Title: Phosphoserine phosphatase ThrH (thrH), Pseudomonas aeruginosa [Q9I2Y2]

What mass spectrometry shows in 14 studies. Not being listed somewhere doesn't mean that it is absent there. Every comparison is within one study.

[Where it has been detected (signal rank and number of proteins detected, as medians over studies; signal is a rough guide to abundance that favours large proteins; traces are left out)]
pellicle biofilm [no. 290 of 1800 (1 study)]
cultured cells (Pseudomonas aeruginosa with Pseudomonas phage phiKZ) [no. 600 of 3000 (2 studies, 490 to 710)]
cultured cells [no. 1200 of 2900 (12 studies, middle half 720 to 1500)]
intracellular in epithelial cells (Pseudomonas aeruginosa with Homo sapiens) [no. 1500 of 4200 (1 study)]
cultured cells (Pseudomonas aeruginosa with Pseudomonas phage WCHPA-P1) [no. 1600 of 3400 (1 study)]

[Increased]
nutrient-replete growth vs 48 h nitrogen starvation — Pseudomonas aeruginosa UCBPP-PA14 cells in MOPS minimal medium — 8.4x (n=4)

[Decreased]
carbenicillin (4 h) vs untreated 4 h control — Pseudomonas aeruginosa clinical isolate LESB58 grown in cation-adjusted Mueller-Hinton broth — 2.1x (n=4)